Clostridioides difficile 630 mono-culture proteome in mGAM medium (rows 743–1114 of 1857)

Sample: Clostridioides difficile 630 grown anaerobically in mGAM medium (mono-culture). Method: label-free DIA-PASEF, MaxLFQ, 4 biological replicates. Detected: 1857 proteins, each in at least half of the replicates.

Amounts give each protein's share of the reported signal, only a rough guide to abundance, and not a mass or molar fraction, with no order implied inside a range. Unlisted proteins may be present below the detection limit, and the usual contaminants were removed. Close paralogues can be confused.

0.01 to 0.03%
Gene,Accession,Protein
acoL,Q18CC1,Dihydrolipoyl dehydrogenase
argG,Q186Z6,Argininosuccinate synthase
argS,Q189Q7,Arginine--tRNA ligase
atpC,Q184E5,V-type ATP synthase subunit C
atpE,Q184F0,V-type ATP synthase subunit E
bcp,Q187D3,thioredoxin-dependent peroxiredoxin
bglA3,Q184T3,"6-phospho-beta-glucosidase, bglA3"
bglF2,Q184T4,"PTS system, beta-glucoside-specific IIABC component, bglF2"
bioB1,Q185U5,Biotin synthase
birA,Q181F8,Bifunctional ligase/repressor BirA
carA,Q181J1,Carbamoyl phosphate synthase small chain
carA1,Q181J3,Carbamoyl phosphate synthase small chain
carB1,Q181J0,Carbamoyl phosphate synthase large chain
carB2,Q181J2,Carbamoyl phosphate synthase large chain
cbiO,Q18D67,ABC transporter ATP-binding protein
CD630_00030,Q18C87,RNA-binding mediating protein
CD630_00070,Q18C91,Spore protein
CD630_00120,Q18C96,Small-molecule-binding protein
CD630_01250,Q18CL5,Cell wall endopeptidase
CD630_01490,Q18CN6,tRNA threonylcarbamoyladenosine biosynthesis protein TsaE
CD630_01720,Q18CR4,Fwde family protein
CD630_01890,Q18CS9,"Transcriptional regulator, LysR family"
CD630_01910,Q18CT2,DNA-(apurinic or apyrimidinic site) lyase
CD630_02040,Q18CU3,Signaling protein
CD630_02100,Q18CU7,"Hydrolase, HAD superfamily, subfamily IA"
CD630_02380,Q18CX8,Flagellar protein FliT
CD630_02950,Q18D37,Ferredoxin
CD630_03040,Q18D46,Putative glutamine amidotransferase domain-containing protein
CD630_03220,Q18D65,ATPase
CD630_03290,Q18D72,M18 family aminopeptidase
CD630_03400,Q18D80,DUF4132 domain-containing protein
CD630_03410,Q18D86,Uncharacterized protein
CD630_03420,Q18D85,Uncharacterized protein
CD630_03450,Q18D82,GTP pyrophosphokinase
CD630_04020,Q188I7,"Transcriptional regulator, sigma-54-dependent"
CD630_04060,Q188J6,tRNA (Uracil-5-)-methyltransferase
CD630_04280,Q188L4,"Transcriptional regulator, AraC family Tn1549-like, CTn2-Orf23"
CD630_04520,Q188P1,"Hydrolase, NUDIX family"
CD630_04920,Q188T4,"PTS system, mannose/fructose/sorbose IIB component"
CD630_05101,Q188V4,"Conjugative transposon protein Tn5397,CTn3-Orf8"
CD630_05280,Q188X2,Peptidase M20 domain-containing protein 2
CD630_05380,Q188Y1,"Methyl-accepting chemotaxis receptor,MCP family"
CD630_06310,Q189H4,Transcriptional regulator
CD630_06480,Q189J4,"Transcriptional regulator, GntR family"
CD630_06710,Q189L7,"Enzyme, glyoxalase family"
CD630_06880,Q189N3,Uncharacterized protein
CD630_07010,Q189P5,Cell division protein ZapA
CD630_07030,Q189P9,"Peptidase, U32 family"
CD630_07060,Q189Q2,4fe-4s binding domain protein
CD630_07130,Q189Q5,Radical SAM domain-containing protein
CD630_07230,Q189R5,Dihydrolipoyl dehydrogenase
CD630_07260,Q189S0,"Bifunctional carbon monoxide dehydrogenase/acetyl-CoA synthase, delta subunit"
CD630_07300,Q189S3,Iron-sulfur protein
CD630_07500,Q189U7,"ABC-type transport system, aminoacid-family extracellular solute-binding protein"
CD630_07760,Q189W9,"Transcriptional regulator, LacI family"
CD630_07790,Q189X4,Peptidase M20 domain-containing protein 2
CD630_07810,Q189X7,Penicillin-binding protein 1A
CD630_08130,Q18A08,"PTS system, IIB component"
CD630_08300,Q18A26,Membrane protein
CD630_08370,Q18A30,Nitroreductase
CD630_08490,Q18A44,Glutamate carboxypeptidase
CD630_08750,Q18A67,"ABC-type transport system, sugar-family permease"
CD630_08800,Q18A73,Protease
CD630_08870,Q18A76,"Transcriptional regulator, GntR family"
CD630_08970,Q18A93,Uncharacterized protein
CD630_09070,Q18A97,"Transcriptional regulator, Phage-type"
CD630_09570,Q183Z1,Phage lipoprotein
CD630_09750,Q183Y0,Phage protein
CD630_09940,Q18AJ4,Serine-pyruvate aminotransferase
CD630_09960,Q18AJ7,SpoOJ/ParA/ParB/repB family protein
CD630_10080,Q18AK5,S1 rna binding domain protein
CD630_10230,Q18AM4,"Transcriptional regulator, HTH"
CD630_10370,Q18AN7,Uncharacterized protein
CD630_10440,Q18AP2,Membrane protein
CD630_10480,Q18AQ0,Phosphoesterase
CD630_10530,Q18AQ2,Oligonucleotide binding protein possibly involved in recognition/discrimination or editing of prolyl-tRNA
CD630_10610,Q18AR5,37-kD nucleoid-associated bacterial protein
CD630_10710,Q18AS6,UPF0291 protein CD630_10710
CD630_10750,Q18AS9,"Membrane complex biogenesis protein, btpa family"
CD630_10830,Q18AT4,"PTS system, IIB component"
CD630_10840,Q18AT8,"ABC-type transport system, multidrug-family ATP-binding/permease protein"
CD630_11310,Q18AZ4,Solute-binding lipoprotein
CD630_11320,Q18AZ3,Heavy-metal transport/detoxification protein
CD630_11480,Q18B08,Penicillin-binding protein with a N-terminal TonB-box
CD630_11580,Q18B18,Radical SAM-superfamily protein
CD630_11590,Q18B17,DUF2344 domain-containing protein
CD630_11650,Q18B26,"Rna-binding protein, yhby family"
CD630_12150,Q18B79,Thiamine diphosphokinase
CD630_12320,Q18B93,Lipoprotein
CD630_12610,Q18BC3,Vitamin B12-dependent ribonucleotide reductase
CD630_12630,Q18BC8,L-lactate oxidase
CD630_13020,Q18BG5,MazG-like pyrophosphohydrolase
CD630_13330,Q18BK0,Phage tyrosine recombinase
CD630_13530,Q18BM1,pyridoxal kinase
CD630_13830,Q18BQ4,"Transcriptional regulator, GntR family"
CD630_13860,Q18BQ8,Allophanate hydrolase subunit 1
CD630_13940,Q18BR4,"NAD(P)-binding oxidoreductase,GFO/IDH/MOCA family"
CD630_13970,Q18BS0,TsaA-like domain-containing protein
CD630_14000,Q18BR7,DUF3867 domain-containing protein
CD630_14041,Q18BS2,Coenzyme PQQ synthesis protein D (PqqD)
CD630_14050,Q18BS1,"ABC-type transport system, ATP-binding protein"
CD630_14100,Q18BS7,"Hydrolase, HAD superfamily, subfamily IIB"
CD630_14210,Q18BU3,Diguanylate kinase signaling protein
CD630_14380,Q18BV6,TPR repeat-containing protein
CD630_14420,Q18BW3,MORN repeat-containing protein
CD630_14680,Q18BY8,Iron-sulfur protein
CD630_14710,Q18BZ0,Membrane protein
CD630_14960,Q18C18,DUF1002 domain-containing protein
CD630_14970,Q18C17,Type I restriction enzyme R protein N-terminal domain-containing protein
CD630_15040,Q18C24,"ABC-type transport system, multidrug-family ATP-binding protein"
CD630_15220,Q18C42,Polysaccharide deacetylase
CD630_15270,Q18C46,"ABC-type transport system, permease"
CD630_16120,Q186G7,Amidohydrolase
CD630_16180,Q186H3,"ABC-type transport system, multidrug-family ATP-binding protein"
CD630_16380,Q186J4,Putative component of 'biosynthetic module' domain-containing protein
CD630_16430,Q186K0,Uncharacterized protein
CD630_16440,Q186J9,"Transcriptional regulator, RmlC-type"
CD630_16960,Q186Q3,Sodium:alanine symporter
CD630_17080,Q186R6,Rela/spot domain protein
CD630_17100,Q186R8,NAD(P)-binding protein
CD630_17310,Q186T8,Acetyltransferase
CD630_17590,Q186W9,Methyltransferase domain protein
CD630_17680,Q186X8,Membrane protein
CD630_17690,Q186X9,CoA enzyme activase
CD630_17770,Q186Z0,Arsenate reductase
CD630_18010,Q187B2,Membrane protein
CD630_18140,Q187C3,Phosphoglycerate mutase
CD630_18150,Q187C5,Uncharacterized protein
CD630_18170,Q187C7,1-acyl-sn-glycerol-3-phosphate acyltransferase
CD630_18680,Q187H8,"Conjugative transposon protein Tn1549-like, CTn5-Orf27"
CD630_18800,Q187J3,Cupin type-2 domain-containing protein
CD630_18830,Q187J4,"Transcriptional regulator, AraC family"
CD630_19320,Q187P3,Phage integrase
CD630_19500,Q187R0,Membrane protein
CD630_19670,Q187S6,Kinase
CD630_19720,Q187T4,"Peptidase, M20A family"
CD630_19730,Q187T3,Aluminum resistance protein
CD630_19790,Q187U0,"ABC-type transport system, extracellular solute-binding protein"
CD630_20290,Q187Z8,Lipoprotein
CD630_20460,Q188B4,Uncharacterized protein
CD630_20560,Q188C6,Membrane protein
CD630_20580,Q188C4,DUF2140 family protein
CD630_20690,Q188D6,Molybdopterin molybdenumtransferase
CD630_20920,Q188F9,"Transcriptional regulator, sigma-54-dependent"
CD630_21060,Q188H5,ATP-dependent RNA helicase
CD630_21100,Q185P9,Transaldolase C-like
CD630_21230,Q185R2,Multiprotein-complex assembly TPR repeat-containing protein
CD630_21630,Q185V2,Alanine--tRNA ligase
CD630_21720,Q185W1,"ABC-type transport system,cystine/aminoacid-family ATP-binding protein"
CD630_22040,Q185Z5,Esterase
CD630_22100,Q185Z8,"ABC-type transport system, multidrug-family ATP-binding/permease"
CD630_22270,Q186B3,Radical SAM superfamily lipoprotein
CD630_22280,Q186B9,Alpha/beta hydrolase fold-5 domain-containing protein
CD630_23050,Q185H8,Pilin protein
CD630_23180,Q185J2,Phosphohexomutase
CD630_23240,Q185J9,Sugar-phosphate dehydrogenase
CD630_23250,Q185J8,"PTS system, fructose/mannitol family IIC component"
CD630_23360,Q185L1,Toxic anion resistance protein
CD630_23370,Q185L0,Membrane protein
CD630_23440,Q185L8,Membrane protein
CD630_23590,Q185N0,"Hydrolase, HAD superfamily, subfamily IIB"
CD630_23660,Q185N8,Uncharacterized protein
CD630_23730,Q185P3,CstA-like carbon starvation protein
CD630_23870,Q181X1,L-lactate oxidase
CD630_23920,Q181X8,tRNA-binding protein
CD630_24040,Q181Z2,DNA topoisomerase
CD630_24120,Q181Z7,Transcriptional repressor ccpn
CD630_24360,Q182C2,Magnesium transporter MgtE
CD630_24411,Q182C7,PhoH-like protein
CD630_24510,Q182D7,CRISPR-associated ATP-dependent helicase
CD630_24530,Q182E1,CRISPR-associated negative autoregulator
CD630_24590,Q182E6,"Glucokinase, ROK family"
CD630_24790,Q182G6,Molybdenum cofactor biosynthesis
CD630_24870,Q182H4,"PTS system, fructose-like IIB component"
CD630_24880,Q182H5,"PTS system, fructose-like IIA component"
CD630_25280,Q182L4,Uncharacterized protein
CD630_25470,Q182N4,Glycoside hydrolase 123 catalytic domain-containing protein
CD630_25590,Q182P7,"Rna methyltransferase, rsmd family"
CD630_25720,Q182R2,Nitroreductase
CD630_25820,Q182S1,Metal-dependent peptidase
CD630_25830,Q182S3,DUF116 domain-containing protein
CD630_25960,Q182T6,Pseudouridine synthase
CD630_26390,Q182X4,Purine nucleoside phosphorylase
CD630_26610,Q182Z5,"Peptidase, M16 family"
CD630_26850,Q183C1,"Sporulation stage II, protein E"
CD630_26920,Q183C6,Threonine-phosphate decarboxylase
CD630_27220,Q183F8,Stage 0 sporulation protein A homolog
CD630_27510,Q183I8,DUF4116 domain-containing protein
CD630_27660,Q183K3,"Transcriptional regulator, LytR family"
CD630_27690,Q183K5,Polysaccharide biosynthesis protein
CD630_27750,Q183L4,Glycerophosphotransferase
CD630_27760,Q183L3,"Glycosyl transferase, family 2"
CD630_27780,Q183L1,Glycosyl transferase
CD630_27830,Q183M0,Glycosyl transferase
CD630_28090,Q183P9,DUF1540 domain-containing protein
CD630_28230,Q183R2,Transcriptional regulator
CD630_28410,Q183S9,Amidohydrolase
CD630_28480,Q183T1,Polymer-forming cytoskeletal
CD630_28500,Q183T9,"Transcriptional regulator, DeoR family"
CD630_28790,Q183W3,Uncharacterized protein
CD630_29640,Q184F3,tRNA-binding protein
CD630_29780,Q184G8,CRISPR-associated Cas3 family helicase
CD630_29920,Q184I4,Uncharacterized protein
CD630_29960,Q184I8,Non-specific serine/threonine protein kinase
CD630_30030,Q184J3,"N-terminus region of carbohydrate hydrolase, SAF domain"
CD630_30060,Q184J7,Alcohol dehydrogenase
CD630_30120,Q184K1,Alpha-mannosidase
CD630_31030,Q184U0,"PTS system, glucose-like IIA component"
CD630_31210,Q184V9,Ferredoxin
CD630_31580,Q184Z7,"Transcriptional regulator, TRAP family"
CD630_31910,Q181V5,Oxidoreductase
CD630_32210,Q17ZW3,"Peptidase, M20D family"
CD630_32280,Q17ZX3,Membrane protein
CD630_32500,Q17ZZ7,DUF4364 family protein
CD630_32860,Q180D0,Sodium:phosphate symporter
CD630_33100,Q180F5,D-isomer specific 2-hydroxyacid dehydrogenase
CD630_33540,Q180J7,tRNA-binding protein
CD630_33650,Q180L1,Diguanylate kinase signaling protein
CD630_33980,Q180P7,"Hydrolase, NUDIX family"
CD630_34000,Q180P8,Nucleotide-binding protein CD630_34000
CD630_34480,Q180U5,Ketose-bisphophate aldolase class II putative tagatose-bisphosphate aldolase GatY
CD630_34530,Q180V0,N-acetylglucosamine-6-phosphate deacetylase
CD630_34550,Q180V3,Carboxy-terminal protease
CD630_34910,Q180Z0,Exopolyphosphatase
CD630_35050,Q181A4,Twitching motility protein PilT
CD630_35390,Q181D6,Deoxyribonuclease
CD630_35490,Q181E8,DNA polymerase III subunit delta'
CD630_35510,Q181F1,Arginine decarboxylase
CD630_35700,Q181H2,"Peptidase, M19 family"
CD630_35930,Q181J4,Metal-binding protein
CD630_35940,Q181J8,Putative nitroreductase TM1586 domain-containing protein
CD630_36000,Q181K2,Stage 0 sporulation protein A homolog
CD630_36410,Q181P3,Oxo-acid lyase
CD630_36520,Q181Q6,"Peptidase, M1 family"
CD630_36590,Q181R1,Cyclic-di-AMP phosphodiesterase
CD630_36610,Q181R3,MazG-like family protein
cls1,Q180Q2,Cardiolipin synthase
coaD,Q182P5,Phosphopantetheine adenylyltransferase
cspA,Q18A83,Cold shock protein
cstA,Q182U0,"Carbon starvation protein, CstA"
cwp10,Q183N2,Cell surface protein cwp10
cwp13,Q186V9,Cell wall binding protein cwp13
cwp16,Q18AN5,"N-acetylmuramoyl-L-alanine amidase,autolysin cwp16"
cwp7,Q183L7,Cell wall binding protein cwp7
cysM,Q186M0,cysteine synthase
dapB1,Q17ZX1,4-hydroxy-tetrahydrodipicolinate reductase
deoB,Q18B86,Phosphopentomutase
dnaC,Q181Q8,Replicative DNA helicase
dnaD,Q181Q4,DNA replication protein DnaD/DnaB
dnaG,Q18BX2,DNA primase
dnaI,Q181Q5,"Helicase loader ATPase, dnaI"
dnaX,Q18C99,DNA-directed DNA polymerase
dpaL1,Q181U9,Diaminopropionate ammonia-lyase
dtd,Q183H9,D-aminoacyl-tRNA deacylase
dusB,Q181F5,tRNA-dihydrouridine synthase
dut,Q181Y7,Deoxyuridine 5'-triphosphate nucleotidohydrolase
dxs,Q18B68,1-deoxy-D-xylulose-5-phosphate synthase
eam,Q185C5,"Glutamate 2,3-aminomutase"
ecfA1,Q18CJ0,Energy-coupling factor transporter ATP-binding protein EcfA1
ecfA2,Q18CI9,Energy-coupling factor transporter ATP-binding protein EcfA2
engB,Q180E5,Probable GTP-binding protein EngB
etfA4,Q18B32,Electron transfer flavoprotein subunit alpha
eutV,Q187M2,Stage 0 sporulation protein A homolog
fdhF,Q180G2,Formate dehydrogenase-H (Selenocysteine)
ffh,Q18BB4,Signal recognition particle protein
flgK,Q18CW5,Flagellar hook-associated protein 1
flgL,Q18CX5,Flagellar hook-associated protein FlgL (Or HAP3)
flhF,Q18D08,Flagellar biosynthesis protein FlhF
fliD,Q18CX9,Flagellar hook-associated protein 2
fliL,Q18D03,Flagellar protein FliL
fliW,Q18CX4,Flagellar assembly factor FliW
folD,Q189R8,Bifunctional protein FolD
ftsH1,Q187D7,ATP-dependent zinc metalloprotease FtsH
fumA,Q18AK2,"Fumarate hydratase class I, subunit A"
fumB,Q18AK1,"Fumarate hydratase class I, subunit B"
gapB,Q186X6,Glyceraldehyde-3-phosphate dehydrogenase
gpsA,Q182W5,Glycerol-3-phosphate dehydrogenase [NAD(P)+]
grdX,Q185M9,Glycine reductase complex component
gtaB1,Q180Y5,UTP--glucose-1-phosphate uridylyltransferase
guaD,Q186L8,Guanine deaminase (Guanase) (Guanine aminase) (Guanine aminohydrolase) (GAH)
hisA,Q18C71,1-(5-phosphoribosyl)-5-[(5-phosphoribosylamino)methylideneamino] imidazole-4-carboxamide isomerase
hisC,Q18C70,Histidinol-phosphate aminotransferase
hisH,Q18C72,Imidazole glycerol phosphate synthase subunit HisH
hisI,Q18C73,Histidine biosynthesis bifunctional protein HisIE
hisK,Q189T7,Histidinol-phosphatase
hpdB,Q18CP5,4-hydroxyphenylacetate decarboxylase glycyl radical subunit
hpt1,Q17ZX6,Hypoxanthine phosphoribosyltransferase
hydA,Q180F8,Iron hydrogenase
hydN1,Q180F7,"Oxidoreductase, Fe-S subunit"
hydN2,Q180F9,"Oxidoreductase, Fe-S subunit"
icd,Q18A33,Isocitrate dehydrogenase NAD-dependent
ispE,Q181G8,4-diphosphocytidyl-2-C-methyl-D-erythritol kinase
ligA,Q180F3,DNA ligase
luxS,Q181K1,S-ribosylhomocysteine lyase
lysA,Q188C1,Diaminopimelate decarboxylase
lysC,Q188C0,Aspartokinase
manC,Q183L6,mannose-1-phosphate guanylyltransferase
mcsA,Q18CA7,Activator of protein kinase McsB
metN,Q18C09,Methionine import ATP-binding protein MetN
metQ,Q18C11,"ABC-type transport system, methionine-specific substrate-binding lipoprotein"
mfd,Q181A0,Transcription-repair-coupling factor
minC,Q18B13,Probable septum site-determining protein MinC
minE,Q18B11,Cell division topological specificity factor
mnmA,Q18BE2,tRNA-specific 2-thiouridylase MnmA
moaA,Q186S0,"GTP 3',8-cyclase"
mtlD,Q185K5,Mannitol-1-phosphate 5-dehydrogenase
mtnN,Q182U5,adenosylhomocysteine nucleosidase
murG,Q182Y6,UDP-N-acetylglucosamine--N-acetylmuramyl-(pentapeptide) pyrophosphoryl-undecaprenol N-acetylglucosamine transferase
murI,Q181G1,Glutamate racemase
nagB,Q18AL0,Glucosamine-6-phosphate deaminase
nanE,Q185B2,Putative N-acetylmannosamine-6-phosphate 2-epimerase
nrdE,Q184I5,Ribonucleoside-diphosphate reductase
nrdR,Q182X3,Transcriptional repressor NrdR
obg,Q18B27,GTPase Obg
opuCC,Q18A95,"ABC-type transport system, glycine betaine/carnitine/choline permease"
pabC,Q18BW9,Aminodeoxychorismate lyase (4-amino-4-deoxychorismate lyase) (ADC lyase) (ADCL)
pcrA,Q18D66,ATP-dependent DNA helicase PcrA
pgm,Q186D0,Phosphoglucomutase
plsX,Q18B41,Phosphate acyltransferase
potD,Q18AM5,"ABC-type transport system,spermidine/putrescine solute-binding protein"
prdD,Q17ZY7,Proline reductase PrdD
prdR,Q17ZY8,"Transcriptional regulator, sigma-54-dependent"
proC,Q18C14,Pyrroline-5-carboxylate reductase
proC1,Q180C5,Pyrroline-5-carboxylate reductase
pth,Q181A2,Peptidyl-tRNA hydrolase
pupG,Q18B85,Purine nucleoside phosphorylase
purB,Q18BJ9,Adenylosuccinate lyase
purE,Q18CV6,N5-carboxyaminoimidazole ribonucleotide mutase
purF,Q18CV9,Amidophosphoribosyltransferase
purH,Q18CW0,Bifunctional purine biosynthesis protein PurH
pyrF,Q181J5,Orotidine 5'-phosphate decarboxylase
racX,Q187Z6,Aspartate racemase RacX
rbfA,Q18BH6,Ribosome-binding factor A
rbsB,Q18D38,"ABC-type transport system, ribose-specific extracellular solute-binding protein"
rkpK,Q183L0,UDP-glucose 6-dehydrogenase
rlmN,Q182S0,Probable dual-specificity RNA methyltransferase RlmN
rnfD,Q18B00,Ion-translocating oxidoreductase complex subunit D
rnhB,Q18BC9,Ribonuclease HII
rph,Q180F2,Multifunctional fusion protein
rpiB1,Q185J3,Ribose-5-phosphate isomerase B1 (Phosphoriboisomerase B)
rpsT,Q182G1,Small ribosomal subunit protein bS20
rsbV,Q18C94,Anti-sigma factor antagonist
rsbW,Q18C93,Serine-protein kinase RsbW
rsgA,Q182R5,Small ribosomal subunit biogenesis GTPase RsgA
rsmH,Q182Z2,Ribosomal RNA small subunit methyltransferase H
rsmI,Q181E6,Ribosomal RNA small subunit methyltransferase I
rumA,Q180P1,23S rRNA (Uracil-5-)-methyltransferase RumA (23S rRNA(M-5-U1939)-methyltransferase)
sbcC,Q18AP3,Nuclease SbcCD subunit C
sepF,Q182V6,Cell division protein SepF
serS1A,Q183S4,Serine--tRNA ligase
smc,Q18BB2,Chromosome partition protein Smc
spo0J,Q181S3,"Stage 0 sporulation protein J, site-specific DNA-binding protein"
spoIIAA,Q189W5,Anti-sigma F factor antagonist
spoIIIAH,Q18B63,Stage III sporulation protein AH
spoVT,Q180Z9,Stage V sporulation protein T
ssb,Q17ZY1,Single-stranded DNA-binding protein
sseA,Q18C56,3-mercaptopyruvate sulfurtransferase
tgt,Q183P1,Queuine tRNA-ribosyltransferase
tilS,Q181G3,tRNA(Ile)-lysidine synthase
tkt2,Q180V8,"Transketolase, pyridine binding subunit"
topA,Q18BD6,DNA topoisomerase 1
topB2,Q185E5,DNA topoisomerase 3
trpS,Q182U4,Tryptophan--tRNA ligase
truA2,Q186Z4,tRNA pseudouridine synthase A
truB,Q18BH7,tRNA pseudouridine synthase B
trxB2,Q185Q5,Thioredoxin reductase
tyrC,Q187E8,Prephenate dehydrogenase
uppS,Q185S4,Isoprenyl transferase
xdhB,Q188G8,"Xanthine dehydrogenase subunit XdhB,FAD-binding"
XdhD,Q188G6,"Xanthine dehydrogenase subunit XdhD,molybdopterin-binding"
xynB,Q184Q6,"PTS system, xyloside-specific IIB component"
ybeY,Q182C6,Endoribonuclease YbeY